**NINJ1 – Ninjurin-1 in Homo sapiens**

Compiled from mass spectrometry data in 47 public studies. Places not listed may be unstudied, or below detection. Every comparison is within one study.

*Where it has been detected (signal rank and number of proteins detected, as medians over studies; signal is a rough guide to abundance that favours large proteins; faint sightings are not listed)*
• monocyte-derived macrophages; no. 1500 of 5000 (4 studies, 430 to 2400)
• iPSC-derived microglia; no. 1700 of 5000 (2 studies, 1600 to 1900)
• iPSC-derived macrophages; no. 2100 of 7200 (2 studies, 820 to 3300)
• monocytes (Homo sapiens with Zika virus); no. 1400 of 2800 (1 study)
• monocytes; no. 1600 of 2800 (1 study)
• C3A cells; no. 2200 of 3400 (1 study)
• bile duct; no. 2700 of 4600 (1 study)
• macrophages; no. 2500 of 3900 (1 study)
• Huh7 cells; no. 4200 of 10000 (2 studies, 2600 to 5800)
• blood neutrophils; no. 2500 of 3600 (2 studies, 2100 to 2900)
• head and neck squamous cell carcinoma tumor; no. 4000 of 9200 (1 study)
• microglia; no. 3800 of 7200 (1 study)
• DKFZ-BT66 cells; no. 3400 of 5700 (1 study)
• articular chondrocytes; no. 4000 of 7200 (1 study)
• HMy2.C1R cells; no. 4300 of 7700 (1 study)
• thoracic aorta; no. 4100 of 6800 (1 study)
• HepG2 cells; no. 4800 of 7500 (4 studies, 2300 to 6700)
• ovarian tumor; no. 5500 of 8900 (1 study)

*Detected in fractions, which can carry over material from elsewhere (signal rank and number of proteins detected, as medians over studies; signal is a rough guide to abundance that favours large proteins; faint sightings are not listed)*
• ascites, extracellular vesicles; no. 490 of 2900 (1 study)
• SK-N-AS cells, plasma membrane; no. 830 of 4400 (1 study)
• neuroblastoma xenograft, plasma membrane; no. 920 of 4400 (1 study)
• NB-EBC1 cells, plasma membrane; no. 1300 of 5000 (1 study)

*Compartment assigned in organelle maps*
• plasma membrane; fibroblasts, U2OS cells

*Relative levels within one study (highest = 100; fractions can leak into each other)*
• SK-BR-3 cells 100, MCF7 cells 99, HCC1187 cells 85, LCC2 cells 81, down to BT-549 cells 40
• HCC1419 cells 100, MCF7 cells 52, HCC38 cells 48, T47D cells 40, down to BT-20 cells 22
• Kupffer cells 100, hepatic stellate cells 9, liver sinusoidal endothelial cells 4
• RPMI-8402 cells 100, Kasumi-10 cells 99, MN-60 cells 90, COG-LL-355h cells 89, down to REH cells 14

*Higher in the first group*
• human A549 lung carcinoma cells; cisplatin vs dimethylformamide vehicle: 1.9x (n=5)
• cultured human cardiac endothelial cells; interferon gamma vs untreated: quantified only in Cardiac IFNγ (n=3)
• human HEK293T cells; chronic heat stress 39 °C for 4 days vs 37 °C, Hsp90β knockout: 2.2x (n=3)
• proliferative early-passage human IMR90 lung fibroblasts; Inflachromene (5 days) vs untreated: quantified only in Inflachromene (n=3)
• mitochondria isolated from human MCF-7 cells; ruxolitinib vs untreated, both in hypoxia (1% O2): 1.8x
• human MCF7 breast cancer cells; tamoxifen-resistant (TAMR) vs parental, both serum-starved and unstimulated: 3.3x (n=3)
• human MCF7 breast cancer cells; long-term estrogen-deprived (LTED) cells in their own estrogen-free medium vs parental cells in normal medium: 1.9x (n=3)
• human MCF7 breast cancer cells; tamoxifen-resistant (TAMR) cells with 4-hydroxytamoxifen vs parental cells in normal medium: 2x (n=3)
• human ReNcell neural stem cells differentiated into neurons; day 18 vs day 0 of neuronal induction, 2D culture: 1.8x (n=2)
• PMA-differentiated human THP-1 macrophages; LPS + IFNγ (48 h) vs PBS control: 4.8x (n=4)
• human U2OS osteosarcoma cells; Nutlin-3a (24 h) vs DMSO, in parental cells: 2.4x (n=10)
• human U2OS osteosarcoma cells; Nutlin-3a (24 h) vs DMSO, in RFX7 knock-out cells: 2x (n=10)

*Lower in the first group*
• in vitro differentiated human SGBS adipocytes; 10 µM TCBPS vs DMSO (8 days): quantified only in DMSO 8 days (n=4)
• human UM-Chor1 chordoma cells expressing Cas9; TBXT-inhibiting DARPin D4 vs control DARPin E3_5, both with non-targeting sgRNA: 1.6x (n=3)
• human UM-Chor1 chordoma cells expressing Cas9; TBXT-inhibiting DARPin D4 vs control DARPin E3_5, both with IGFBP3 knockout: 1.9x (n=3)

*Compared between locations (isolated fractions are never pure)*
• extracellular vesicles isolated by density gradient from postmortem brain tissue of individuals with Alzheimer's disease; density fraction 4 (endo-lysosomal-enriched EVs) vs fraction 1 (plasma membrane-enriched EVs): 1.9x lower (n=8)
• extracellular vesicles isolated by density gradient from postmortem brain tissue of individuals with Alzheimer's disease; density fraction 8 vs fraction 1: 5.1x lower (n=5)